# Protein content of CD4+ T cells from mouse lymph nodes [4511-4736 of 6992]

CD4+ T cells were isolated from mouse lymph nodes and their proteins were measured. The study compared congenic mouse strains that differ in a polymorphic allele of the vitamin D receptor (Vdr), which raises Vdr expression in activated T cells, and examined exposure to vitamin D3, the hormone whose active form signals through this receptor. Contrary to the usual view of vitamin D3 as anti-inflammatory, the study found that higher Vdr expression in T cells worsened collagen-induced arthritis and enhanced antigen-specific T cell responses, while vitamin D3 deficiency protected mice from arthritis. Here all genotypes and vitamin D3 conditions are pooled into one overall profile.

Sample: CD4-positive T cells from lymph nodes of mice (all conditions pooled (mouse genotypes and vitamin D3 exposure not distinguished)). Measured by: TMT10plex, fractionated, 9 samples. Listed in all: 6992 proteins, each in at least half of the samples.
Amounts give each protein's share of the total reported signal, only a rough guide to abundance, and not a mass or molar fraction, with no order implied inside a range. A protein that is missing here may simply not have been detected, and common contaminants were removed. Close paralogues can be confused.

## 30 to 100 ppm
Gene name,Protein id
Aaas,P58742
Ap2s1,P62743
Arap2,Q8BZ05
Asf1a,Q9CQE6
Atp6ap1,Q9R1Q9
Bcl3,Q9Z2F6
Cd247,P24161
Cd3d,P04235
Cdk4,P30285
Cdkn1a,P39689
Chrac1,Q9JKP8
Cnot4,Q8BT14
Crk,Q64010
Cttn,Q60598
Etnk1,Q9D4V0
Fam168a,Q8BGZ2
Fbxo6,Q9QZN4
Gid4,Q9CPY6
Gramd1b,Q80TI0
Heatr6,Q6P1G0
Hsd17b7,O88736
Hsf1,P38532
Inpp5k,Q8C5L6
Kbtbd4,Q8R179
Naa20,P61600
Nedd9,O35177
Nt5dc3,Q3UHB1
Polr3e,Q9CZT4
Ptms,Q9D0J8
Ptpn5,P54830
Rabif,Q91X96
Rabl3,Q9D4V7
Raph1,F2Z3U3
Rnf25,Q9QZR0
Samd1,D3YXK1
Scfd2,Q8BTY8
Snx18,Q91ZR2
Sra1,Q80VJ2
Syk,P48025
Tada3,Q8R0L9
Twsg1,Q9EP52
Ube2j1,Q9JJZ4
Vamp4,O70480
Zhx1,P70121
Zmiz1,Q6P1E1
Znf22,Q9ERU3

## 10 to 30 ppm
Symbol,Accession
Abcb8,Q9CXJ4
Abhd16a,Q9Z1Q2
Abhd6,Q8R2Y0
Adat2,Q6P6J0
Agpat4,Q8K4X7
Akr1b10,G5E895
Anxa1,P10107
Ap3s1,Q9DCR2
Ap5m1,Q8BJ63
Arhgap21,Q6DFV3
Arl6ip1,Q9JKW0
Ascc2,Q91WR3
Atp13a3,Q5XF89
Banp,Q8VBU8
Bcl7c,O08664
Bola3,Q8CEI1
Bud23,Q9CY21
Casz1,Q9CWL2
Ccdc186,Q8C9S4
Cdipt,Q8VDP6
Cdkal1,Q91WE6
Cep57,Q8CEE0
Cep63,Q3UPP8
Cep85,Q8BMK0
Cetn2,Q9R1K9
Chp1,P61022
Cks2,P56390
Commd5,Q8R395
Cox15,Q8BJ03
Cpped1,Q8BFS6
Crtc2,Q3U182
Ctu2,Q3U308
Custos,Q3UY34
Cyba,Q61462
Ddx19b,Q8BZY3
Dennd1a,Q8K382
Dennd1c,Q8CFK6
Dmxl1,Q6PNC0
Dnajc17,Q91WT4
Dpcd,Q8BPA8
Drosha,Q5HZJ0
Dxo,O70348
Ears2,Q9CXJ1
Eeig1,Q78T81
Ehbp1l1,Q99MS7
Ehd3,Q9QXY6
Elk4,P41158
Ell,O08856
Entpd1,P55772
Epm2aip1,Q8VEH5
Ercc1,P07903
Erich1,E9PY43
Ero1b,Q8R2E9
Espn,Q9ET47
Extl3,Q9WVL6
F830016B08Rik,G3UWE2
Fam117b,Q3U3E2
Fbll1,Q80WS3
Fbxo3,Q9DC63
Fech,P22315
Fxyd5,P97808
Gja1,P23242
Gm12185,Q5NCB2
Gm20441,G3UYJ7
Gm5093,E9PZB3
Gtf2h3,Q8VD76
H2-M3,Q31093
Hook2,Q7TMK6
Iah1,Q9DB29
Ing1,Q9QXV3
Ino80,Q6ZPV2
Ino80b,Q99PT3
Irf6,P97431
Jade3,Q6IE82
Jmjd6,Q9ERI5
Kdm1b,Q8CIG3
Lamtor2,Q9JHS3
Leng1,Q9DB98
Lmbrd2,Q8C561
Lpcat1,Q3TFD2
Lrif1,Q8CDD9
Luzp1,Q8R4U7
Lyrm7,Q9DA03
Mau2,Q9D2X5
Med4,Q9CQA5
Med6,Q921D4
Mettl1,Q9Z120
Mgarp,Q8VI64
Mgme1,Q9CXC3
Minpp1,Q9Z2L6
Mis18a,Q9CZJ6
Mrgbp,Q9DAT2
Mrpl23,O35972
Mrps18a,Q99N85
Mrtfb,P59759
Msmo1,Q9CRA4
Msra,Q9D6Y7
Mtfr1l,Q9CWE0
Mtrr,Q8C1A3
Naa11,Q3UX61
Naglu,O88325
Nckap1,P28660
Ndufa3,Q9CQ91
Net1,Q9Z206
Nfxl1,E9Q8I7
Nrm,Q8VC65
Nsl1,Q8K305
Odf2,A3KGV1
Oxsm,Q9D404
P2rx4,Q9JJX6
Pank2,Q7M753
Pdrg1,P59048
Pgpep1,Q9ESW8
Phc3,Q8CHP6
Pias4,Q9JM05
Pofut1,Q91ZW2
Polr2k,Q63871
Ppp3cc,P48455
Prcp,Q7TMR0
Q91WD4,Q91WD4
Q922M7,Q922M7
Q9CR55,Q9CR55
Q9CYI0,Q9CYI0
Rai14,Q9EP71
Rbbp9,O88851
Rbl2,Q64700
Rcbtb2,Q99LJ7
Rchy1,Q9CR50
Recql5,Q8VID5
Rgs14,P97492
Riok2,Q9CQS5
Rnf169,E9Q7F2
Rnf220,Q6PDX6
Rybp,Q8CCI5
Scamp2,Q9ERN0
Sccpdh,Q8R127
Scd2/Scd3/Scd1,P13011
Sgf29,Q9DA08
Slain1,Q68FF7
Slc25a22,Q9D6M3
Snip1,Q8BIZ6
Snupn,Q80W37
Sorbs1,Q62417
Spata13,Q5DU57
Stx18,Q8VDS8
Stx6,Q9JKK1
Suv39h2,Q9EQQ0
Taok2,Q6ZQ29
Tatdn2,B7ZNL9
Tdp2,Q9JJX7
Timm23,Q9WTQ8
Tmed3,Q78IS1
Tmem131,O70472
Tmem192,Q9CXT7
Tmem97,Q8VD00
Tpp1,O89023
Trappc5,Q9CQA1
Trim14,Q8BVW3
Tssc4,Q9JHE7
Ttc14,Q9CSP9
Ttn,A2ASS6
Tusc3,Q8BTV1
Txn2,P97493
Ubac1,Q8VDI7
Ube2f,Q9CY34
Ube2l6,Q9QZU9
Ubl7,Q91W67
Ubn1,Q4G0F8
Uck1,P52623
Uros,P51163
Usf1,Q61069
Vamp3,P63024
Vamp7,P70280
Washc1,Q8VDD8
Xpnpep3,B7ZMP1
Zbtb21,E9Q444
Zfand1,Q8BFR6
Zfp36l1,P23950
Znf48,Q3US17
Znf593,Q9DB42